== ADARB1 (Double-stranded RNA-specific editase 1), Homo sapiens ==

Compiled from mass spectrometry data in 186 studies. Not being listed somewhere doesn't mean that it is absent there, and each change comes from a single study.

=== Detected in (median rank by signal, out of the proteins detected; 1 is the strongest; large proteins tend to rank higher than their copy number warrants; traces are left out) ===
• cerebrospinal fluid: rank 650 of 1200 (1 study)
• D283 Med cells: rank 2000 of 9600 (1 study)
• dentate gyrus: rank 1900 of 4900 (1 study)
• cervical squamous cell carcinoma cells: rank 2200 of 6300 (1 study)
• UPMM3 cells: rank 1700 of 3200 (1 study)
• vertebra: rank 2200 of 5700 (1 study)
• Merkel cell carcinoma xenograft tumor (Homo sapiens with Mus musculus): rank 3100 of 11000 (1 study)
• placenta barrier model: rank 2600 of 7000 (1 study)
• CD4+ T cells: rank 2700 of 7700 (1 study)
• induced neurons: rank 2800 of 7600 (3 studies, 2000 to 3400)
• cholangiocytes: rank 2700 of 7500 (1 study)
• hCMEC/D3 cells: rank 2400 of 5500 (2 studies, 200 to 4600)
• OVCAR-8 cells: rank 2600 of 6300 (2 studies, 2500 to 2700)
• skin tumor: rank 2600 of 6500 (1 study)
• trophectoderm stem cells: rank 1800 of 3000 (1 study)
• VCaP cells: rank 2800 of 7100 (1 study)
• NCI-H929 cells: rank 3200 of 8500 (1 study)
• AC16 cells (Homo sapiens with Severe acute respiratory syndrome coronavirus 2): rank 2300 of 4400 (1 study)
• KCNR cells: rank 3200 of 8700 (1 study)
• LM3 cells: rank 2500 of 5300 (1 study)
• tumor pericytes: rank 2600 of 5600 (1 study)
• skull: rank 2500 of 5100 (1 study)
• skin: rank 2000 of 3000 (1 study)
• medulloblastoma tumor: rank 3300 of 8300 (1 study)
• cerebellum: rank 2300 of 3700 (4 studies, 1900 to 2500)
• pancreatic tumor: rank 3400 of 8200 (2 studies, 2900 to 3800)
• skull bone marrow: rank 2500 of 4300 (1 study)
• hepatic stellate cells: rank 3000 of 6400 (1 study)
• 22Rv1 cells: rank 2700 of 5100 (1 study)
• TIG-3 cells: rank 3200 of 6700 (1 study)
• articular chondrocytes: rank 3400 of 7200 (1 study)
• synovial fibroblasts: rank 3100 of 6000 (1 study)
• cortical organoids: rank 3100 of 6100 (1 study)
• lentoid bodies: rank 3800 of 8700 (1 study)
• PC-3 cells: rank 3900 of 9000 (1 study)
• MIA PaCa-2 cells: rank 3400 of 6800 (5 studies, 1800 to 4500)
• JJN-3 cells: rank 3800 of 8400 (1 study)
• LNCaP AI cells: rank 3400 of 6700 (1 study)
• iPSC-derived cardiomyocytes: rank 3400 of 6500 (3 studies, 1900 to 6900)
• fibroblasts: rank 3400 of 6800 (1 study)
• hippocampus: rank 3100 of 5300 (1 study)
• lung: rank 4200 of 9800 (2 studies, 2600 to 5800)
• SK-N-SH cells (Homo sapiens with Severe acute respiratory syndrome coronavirus 2): rank 2900 of 4600 (1 study)
• Hs 578T cells: rank 3300 of 5500 (1 study)
• hippocampal graft (Homo sapiens with Mus musculus): rank 3900 of 7600 (1 study)
• medulloblastoma: rank 3900 of 7700 (2 studies, 3300 to 4500)
• astrocytes (Homo sapiens with Human immunodeficiency virus 1 with Severe acute respiratory syndrome coronavirus 2): rank 3300 of 5600 (1 study)
• bone marrow mesenchymal stromal cells: rank 3400 of 5800 (1 study)
• SUM159PT cells: rank 3700 of 6800 (2 studies, 3300 to 4000)
• dermal fibroblasts: rank 3400 of 5800 (2 studies, 3000 to 3800)
• fibroblasts (Homo sapiens with Human betaherpesvirus 5): rank 3700 of 6900 (1 study)
• SW480 cells: rank 4200 of 8800 (2 studies, 3700 to 4800)
• iPSC-derived cortical neurons: rank 3100 of 4600 (1 study)
• myotubes: rank 3100 of 4800 (1 study)
• cerebral organoids: rank 3800 of 6900 (2 studies, 2600 to 5000)
• glioma stem cells: rank 3300 of 5300 (2 studies, 2100 to 4500)
• iPSC-derived macrophages: rank 4400 of 9100 (1 study)
• astrocytes (Homo sapiens with Severe acute respiratory syndrome coronavirus 2): rank 3400 of 5600 (1 study)
• peripheral blood AML blasts: rank 3400 of 5500 (1 study)
• MDA-MB-231 cells: rank 4100 of 7800 (4 studies, 3000 to 4400)
• iPSC-derived neurons: rank 4000 of 7500 (4 studies, 2400 to 5000)
• vertebra bone marrow: rank 3400 of 5400 (1 study)
• astrocytes: rank 3500 of 5600 (1 study)
• organotypic epidermis: rank 3800 of 6700 (1 study)
• NIH:OVCAR-3 cells: rank 3300 of 4900 (1 study)
• metastatic pancreatic ductal adenocarcinoma tumor: rank 4000 of 7000 (1 study)
• memory T cells: rank 3500 of 5500 (1 study)
• CD8+ CAR-T cells: rank 3900 of 6400 (1 study)
• naive T cells: rank 3600 of 5400 (1 study)
• LM2 cells: rank 4100 of 7100 (1 study)
• CD4+CCR6+ T cells: rank 3400 of 5000 (1 study)
• Jurkat cells: rank 4300 of 7700 (5 studies, 4000 to 6200)
• prefrontal cortex: rank 4500 of 8500 (1 study)
• thoracic aorta: rank 4100 of 6800 (1 study)
• N/TERT-1 keratinocytes: rank 4100 of 6900 (1 study)
• valve interstitial cells: rank 4300 of 7600 (1 study)
• AML cells: rank 3900 of 6000 (1 study)
• iPSC-derived endothelial cells: rank 4100 of 6700 (1 study)
• PEO1 cells: rank 4000 of 6300 (1 study)
• MCF7 cells: rank 4000 of 6100 (4 studies, 2100 to 5200)
• peripheral blood leukemia cells: rank 3900 of 5800 (1 study)
• pelvis bone marrow: rank 3800 of 5500 (1 study)
• cultured adipocytes: rank 4000 of 6000 (1 study)
• HEK293T cells: rank 4700 of 8300 (4 studies, 3900 to 5400)
• breast tumor: rank 4300 of 6700 (1 study)
• microglia: rank 4500 of 7200 (1 study)
• LPS141 cells: rank 4300 of 6600 (1 study)
• blood outgrowth endothelial cells: rank 4800 of 8300 (1 study)
• Flp-In T-REx 293 cells: rank 4900 of 8300 (1 study)
• COR-L24 cells: rank 5000 of 8500 (1 study)
• HEK293 cells: rank 5100 of 8900 (7 studies, 3600 to 6200)
• HMC3 cells: rank 4900 of 8100 (2 studies, 4400 to 5300)
• liver sinusoidal endothelial cells: rank 4500 of 6800 (1 study)
• SEM cells: rank 4900 of 8100 (1 study)
• U1 cells (Homo sapiens with Human immunodeficiency virus 1): rank 4500 of 6400 (1 study)
• cultured cancer cells: rank 5100 of 8300 (1 study)
• cardiac endothelial cells: rank 5200 of 8400 (1 study)
• SH-SY5Y cells: rank 5200 of 8600 (2 studies, 4900 to 5500)
• white matter: rank 4700 of 6900 (1 study)
• ovarian tumor: rank 4800 of 7300 (1 study)
• liver metastasis: rank 4700 of 7000 (1 study)
• HepG2 cells: rank 5100 of 8200 (3 studies, 4600 to 6300)
• LS180 cells: rank 6000 of 11000 (1 study)
• HCT116 cells: rank 5300 of 8500 (2 studies, 4200 to 6400)
• MV4-11 cells: rank 5300 of 8400 (2 studies, 4500 to 6100)
• endothelial colony forming cells: rank 5300 of 8300 (1 study)
• MDA-MB-468 cells: rank 6000 of 11000 (1 study)
• K562 cells: rank 5100 of 7700 (2 studies, 4300 to 5900)
• HUVEC: rank 5100 of 7700 (2 studies, 4100 to 6100)
• iPSC-derived dopaminergic neurons: rank 5500 of 8800 (1 study)
• HT-1080 cells: rank 5500 of 8500 (2 studies, 5300 to 5600)
• Huh7 cells: rank 6000 of 10000 (2 studies, 5800 to 6300)
• kidney endothelial cells: rank 5500 of 8500 (1 study)
• liver endothelial cells: rank 5500 of 8400 (1 study)
• SW1463 cells: rank 5500 of 8600 (1 study)
• lung endothelial cells: rank 5500 of 8500 (1 study)
• PSN1 cells: rank 5800 of 8900 (1 study)
• OPM-2 cells: rank 5600 of 8100 (1 study)
• HEK293 Flp-In cells: rank 5800 of 8400 (1 study)
• aortic endothelial cells: rank 5900 of 8600 (1 study)
• brain endothelial cells: rank 5900 of 8500 (1 study)
• LNCaP cells: rank 6000 of 8800 (1 study)
• MAST109 cells: rank 6000 of 8700 (1 study)
• SK-MEL-28 cells: rank 6700 of 11000 (1 study)
• 1321N1 cells: rank 6800 of 11000 (1 study)

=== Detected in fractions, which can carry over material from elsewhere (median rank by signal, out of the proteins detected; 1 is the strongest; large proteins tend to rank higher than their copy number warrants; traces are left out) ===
• cerebral cortex, sarkosyl-insoluble fraction: rank 360 of 1800 (1 study)
• HEK293 cells, nucleoplasm: rank 610 of 3400 (1 study)

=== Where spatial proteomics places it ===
• nucleus: NCI-H1568 cells, NCI-H2009 cells, NCI-H727 cells, Flp-In 293 cells, liver, SGBS adipocytes, SGBS preadipocytes

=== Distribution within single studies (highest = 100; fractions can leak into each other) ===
• thyroid cancer cells 100, pleura cancer cell lines 86, biliary tract cancer cell lines 57, prostate cancer cell lines 47, down to kidney cancer cell lines 26
• HCC1569 cells 100, MCF7 cells 76, HCC1187 cells 75, HCC1954 cells 53, down to HCC70 cells 36
• HCC1143 cells 100, MCF7 cells 93, MDA-MB-157 cells 69, HCC1419 cells 63, down to CAL-51 cells 45
• SK-MEL-1 cells 100, SH-4 cells 21, G-361 cells 15, SK-MEL-3 cells 7, down to RPMI-7951 cells 6
• LC4-1 cells 100, COG-LL-319h cells 95, KARPAS-45 cells 84, Kasumi-9 cells 64, down to P12-ICHIKAWA cells 18
• fractions of neural stem cells: nucleus 100, cytosol 18, whole 14

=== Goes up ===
• TGS1 knockdown vs control shRNA, in human acute myeloid leukaemia cells: 1.8-fold (n=3)
• osteogenic induction for 14 days vs growth medium (day 0), mock control cells, in human ASC/TERT1 adipose-derived mesenchymal stem cells carrying an empty vector: 1.9-fold (n=3)
• osteogenic induction for 14 days vs growth medium (day 0), control shRNA cells, in human ASC/TERT1 adipose-derived mesenchymal stem cells carrying a control shRNA vector: 2.8-fold (n=3)
• cortical organoids (IDMA medium) vs undifferentiated iPSCs, in 10-week cortical organoids differentiated from human induced pluripotent stem cells vs human induced pluripotent stem cells (UCLiOO017-A-1 line): 7.8-fold (n=3)
• cortical organoids (BrainPhys medium) vs undifferentiated iPSCs, in 10-week cortical organoids differentiated from human induced pluripotent stem cells vs human induced pluripotent stem cells (UCLiOO017-A-1 line): 23-fold (n=3)
• embryoid bodies vs iPSCs, in embryoid bodies differentiated from human hi12 iPSCs vs human hi12 induced pluripotent stem cells: 2.6-fold (n=3)
• embryoid body differentiation vs undifferentiated stem cells, in embryoid bodies differentiated from human H9 embryonic stem cells vs human H9 embryonic stem cells: 1.4-fold (n=3)
• gefitinib-resistant HCC827/GR vs parental HCC827, in human HCC827 lung adenocarcinoma cells: 11-fold (n=3)
• 14 days on 3D PDMS scaffolds vs day 0, in CD34-positive hematopoietic stem cells from mobilized peripheral blood of healthy donors, expanded in vitro: 2.1-fold (n=4)
• HCMV infection (72 h) vs mock, in wild-type cells, in human HFF-1 foreskin fibroblasts: 2-fold (n=4)
• Ngn2-induced neurons (18 days) vs hiPSCs, in human hiPSC-derived Ngn2-induced neurons vs human hiPSCs: 73-fold (n=2)
• day 7 of neuronal induction vs undifferentiated iPSCs, in human iPSC-derived cells carrying doxycycline-inducible NGN2, cultured feeder-free: 20-fold (n=3)
• day 14 of neuronal induction vs undifferentiated iPSCs, in human iPSC-derived cells carrying doxycycline-inducible NGN2, cultured feeder-free: 12-fold (n=3)
• iPSC-derived endothelial cells (day 21) vs undifferentiated iPSCs, in human iPSC-derived endothelial cells vs human induced pluripotent stem cells: 2.3-fold (n=3)
• day 17 of differentiation vs day 0, in human induced pluripotent stem cells differentiated into keratinocytes in culture: 2.4-fold (n=5)
• day 3 of neuronal differentiation vs undifferentiated iPSCs, in human KOLF2.1J iPSCs differentiated into neurons in culture: 2-fold (n=5)
• day 7 of neuronal differentiation vs undifferentiated iPSCs, in human KOLF2.1J iPSCs differentiated into neurons in culture: 3.7-fold (n=5)
• day 10 of neuronal differentiation vs undifferentiated iPSCs, in human KOLF2.1J iPSCs differentiated into neurons in culture: 4.1-fold (n=5)
• day 14 of neuronal differentiation vs undifferentiated iPSCs, in human KOLF2.1J iPSCs differentiated into neurons in culture: 4.4-fold (n=5); this study has 2 more such comparisons
• day 9 of differentiation vs day 0 iPSCs, in human Ff-I01 iPSCs differentiated into hepatocyte-like cells in 2D culture: 2.5-fold (n=3)
• day 11 of differentiation vs day 0 iPSCs, in human Ff-I01 iPSCs differentiated into hepatocyte-like cells in 2D culture: 5.3-fold (n=3)
• day 13 of differentiation vs day 0 iPSCs, in human Ff-I01 iPSCs differentiated into hepatocyte-like cells in 2D culture: 8.8-fold (n=3)
• day 17 of differentiation vs day 0 iPSCs, in human Ff-I01 iPSCs differentiated into hepatocyte-like cells in 2D culture: 12-fold (n=2)
• day 21 of differentiation vs day 0 iPSCs, in human Ff-I01 iPSCs differentiated into hepatocyte-like cells in 2D culture: 8.3-fold (n=3)
• erdafitinib-resistant vs parental, in human JMSU1 bladder cancer cells: 1.5-fold (n=3)
• activation for 18 h vs unstimulated, in human Jurkat T cells: 1.7-fold (n=3)
• MALAT1 knockdown vs negative control, in human LM3 hepatocellular carcinoma cells: 1.6-fold (n=3)
• ALKAL2 with lorlatinib vs ALKAL2 alone, 24 h, in human NB1 neuroblastoma cells: 1.3-fold (n=2)
• EZH2 inhibitor vs DMSO, in human OCI-Ly18 diffuse large B cell lymphoma cells: 3.4-fold (n=4)
• DOT1L inhibitor plus EZH2 inhibitor vs DMSO, in human OCI-Ly18 diffuse large B cell lymphoma cells: 2.1-fold (n=4)
• RMC-7977 (168 h) vs DMSO, in human PANC-1 pancreatic cancer cells: 1.7-fold (n=3)
• 500 nM decitabine vs untreated, in human SKOV3-IP1 ovarian cancer cells: quantified only in decitabine (n=3)
• 2% DMSO vs N2B27 medium without DMSO, in human naive pluripotent stem cells differentiated in 2D culture toward trophectoderm: 2.3-fold
• H2O2 (60 min) vs untreated, in chromatin fraction of human U2OS cells: 4.4-fold (n=4)

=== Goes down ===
• dBET6-resistant vs parental, in human A1847 ovarian cancer cells: quantified only in parental (n=4)
• adrenocortical tumour vs normal adrenal tissue, in adrenal gland tissue from children: 1.8-fold (n=32)
• EBV infection (2 days) vs uninfected, in primary B cells isolated from human peripheral blood and cultured: 1.7-fold (n=3)
• EBV infection (4 days) vs uninfected, in primary B cells isolated from human peripheral blood and cultured: 4.4-fold (n=3)
• EBV infection (7 days) vs uninfected, in primary B cells isolated from human peripheral blood and cultured: 7.4-fold (n=3)
• EBV infection (14 days) vs uninfected, in primary B cells isolated from human peripheral blood and cultured: 14-fold (n=3)
• EBV infection (28 days) vs uninfected, in primary B cells isolated from human peripheral blood and cultured: 12-fold (n=3)
• SARS-CoV infection vs mock, both vehicle-treated, in primary normal human bronchial epithelial cells (NHBE) grown in culture: quantified only in mock vehicle (n=6)
• SARS-CoV-2 infection vs mock, both vehicle-treated, in primary normal human bronchial epithelial cells (NHBE) grown in culture: quantified only in mock vehicle (n=6)
• 48 h after BCR stimulation vs before stimulation, in primary chronic lymphocytic leukemia B cells from peripheral blood of patients, cultured ex vivo: 2.1-fold (n=6)
• KRAS G13D vs wild-type KRAS expression, in human HEK293 Flp-In T-REx cells with tetracycline-induced KRAS-APEX2 fusion: 1.6-fold (n=3)
• replicative senescent vs proliferative, in NP-40-soluble fraction of human IMR90 lung fibroblasts: 2.6-fold (n=4)
• replicative senescent vs proliferative, both ATP-supplemented, in NP-40-soluble fraction of human IMR90 lung fibroblasts: 2.6-fold (n=4)
• replicative senescent vs proliferative, in total lysate of human IMR90 lung fibroblasts: 2.4-fold (n=4)
• replicative senescent vs proliferative cells, in human IMR90 lung fibroblasts: 1.5-fold (n=4)
• replicative senescence vs proliferative cells, in human IMR90 lung fibroblasts: 1.9-fold (n=4)
• replicative senescence vs proliferative, in human IMR90 lung fibroblasts: 1.7-fold (n=4)
• replicative senescence vs proliferative, both treated with 8 uM Bortezomib for 4 h, in human IMR90 lung fibroblasts: 1.8-fold (n=4)
• iPSC 201B7 vs parental dermal fibroblasts, in human induced pluripotent stem cells 201B7 vs human dermal fibroblasts HDF1388 in culture: 2.4-fold (n=3)
• day 10 vs day 1 of differentiation, without IGF1, in primary human myotubes differentiated in culture from skeletal muscle myoblasts in serum-free medium: 1.8-fold (n=4)
• day 10 vs day 1 of differentiation, with IGF1, in primary human myotubes differentiated in culture from skeletal muscle myoblasts in serum-free medium: 2.5-fold (n=4)
• day 120 vs day 40 in hSYN1::dTomato+ neurons, in hSYN1::dTomato-positive cells FACS-sorted from telencephalic organoids grown from human H9 dual reporter stem cells: 1.4-fold (n=3)
• long-term zinc treatment vs untreated, in human PC-3 prostate cancer cells: quantified only in PC-3 control (n=3)
• rosiglitazone vs DMSO (8 days), in in vitro differentiated human SGBS adipocytes: 2-fold (n=3)
• 10 µM TBBPA vs DMSO (8 days), in in vitro differentiated human SGBS adipocytes: 2.3-fold (n=4)
• 10 µM TBBPS vs DMSO (8 days), in in vitro differentiated human SGBS adipocytes: 1.8-fold (n=4)
• 10 µM TCBPA vs DMSO (8 days), in in vitro differentiated human SGBS adipocytes: 1.7-fold (n=4)
• TBXT-inhibiting DARPin D4 vs control DARPin E3_5, both with non-targeting sgRNA, in human UM-Chor1 chordoma cells expressing Cas9: 1.9-fold (n=3)
• TBXT-inhibiting DARPin D4 vs control DARPin E3_5, both with IGFBP3 knockout, in human UM-Chor1 chordoma cells expressing Cas9: 1.9-fold (n=3)

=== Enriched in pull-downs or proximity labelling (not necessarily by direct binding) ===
• guanidine-extracted ECM-enriched fraction vs tissue lysis buffer soluble fraction, in engineered vascular tissues (fibrin-based 3D hydrogels) from primary human aortic smooth muscle cells, deglycosylated: 5.1-fold (n=7)
• organic solvent extraction followed by Ti4+-IMAC capture vs total cell lysate, in human 293T cells: quantified only in Ti4+-IMAC capture (n=3)
• full-length HA-NS1 (PR8, S103/I106, G184) pull-down vs untransfected control, in anti-HA pull-downs from human HEK293T cells: quantified only in NS1 R/SI/G (n=4)
• full-length HA-NS1 (F103/M106, G184) pull-down vs untransfected control, in anti-HA pull-downs from human HEK293T cells: quantified only in NS1 R/FM/G (n=4)
• vA-202 lncRNA pull-down vs beads-only control, in streptavidin bead pull-downs from human ovarian cancer epithelial cell lysate: quantified only in vA-202 RNA (n=3)

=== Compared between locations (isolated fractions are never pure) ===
• blood outgrowth endothelial cells vs umbilical vein endothelial cells, both untreated, in Homo sapiens: 1.8-fold higher (n=3)
• nucleus vs cytosol, resting cells, in Homo sapiens CD4+ T cells: 6-fold higher (n=3)
• isolated cerebral vessels vs bulk cortical tissue, in cortical brain tissue of healthy adult humans: 3.2-fold higher (n=4)
• FOXJ1-positive vs FOXJ1-negative epithelium, in laser-microdissected epithelial cells from human fallopian tube lesions and high-grade serous carcinoma: 1.7-fold higher (n=25)
• hepatic stellate cells vs hepatocytes, in Homo sapiens: 9.8-fold higher (n=3)
• neurites vs somata, wild-type ZNF804A, in Homo sapiens iPSC-derived cortical neurons: 5.2-fold lower (n=5)
• nucleus vs whole cell input, in human neural stem cells: 6-fold higher (n=4)
• nucleus vs cytosol, in human neural stem cells: 5.5-fold higher (n=4)
• skull vs pelvis, in Homo sapiens: 3.3-fold higher (n=15)
• whole adipose tissue vs stromal vascular fraction, in Homo sapiens: 1.6-fold lower (n=7)

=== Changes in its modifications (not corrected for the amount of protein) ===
• S26 phosphorylation (P78563): MRTX1257 (24 h) vs DMSO, in human NCI-H358 lung cancer cells: 1.3-fold higher (n=4)
• S26 phosphorylation (P78563): 4 days vs 0 min of differentiation, in human pluripotent stem cells differentiating into cerebral organoids: 1.3-fold higher (n=4)
• S26 phosphorylation (P78563): 8 days vs 0 min of differentiation, in human pluripotent stem cells differentiating into cerebral organoids: 1.5-fold higher (n=4)
• S26 phosphorylation (P78563): 10 µM ALGERNON (72 h) vs untreated, in human U251 glioblastoma cells: 1.5-fold higher (n=4)